**GMP synthase [glutamine-hydrolyzing] (guaA), Helicobacter pylori**

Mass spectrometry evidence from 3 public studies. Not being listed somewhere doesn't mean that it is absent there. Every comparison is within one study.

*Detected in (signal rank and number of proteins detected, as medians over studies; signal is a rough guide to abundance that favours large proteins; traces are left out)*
- cultured cells — #410 of 1100 (3 studies, 270 to 830)

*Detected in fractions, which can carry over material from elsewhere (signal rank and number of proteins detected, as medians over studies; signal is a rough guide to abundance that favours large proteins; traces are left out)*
- cultured cells, shaving supernatant — #160 of 800 (1 study)

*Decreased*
- shaving supernatant of live Helicobacter pylori strain J99 cells; trypsin shaving vs no trypsin, 10 min, unfixed cells: 1.7x (n=4)
- shaving supernatant of live Helicobacter pylori strain J99 cells; trypsin shaving vs no trypsin, 20 min, unfixed cells: 1.8x (n=4)
- shaving supernatant of live Helicobacter pylori strain J99 cells; trypsin shaving vs no trypsin, 30 min, unfixed cells: 1.7x (n=4)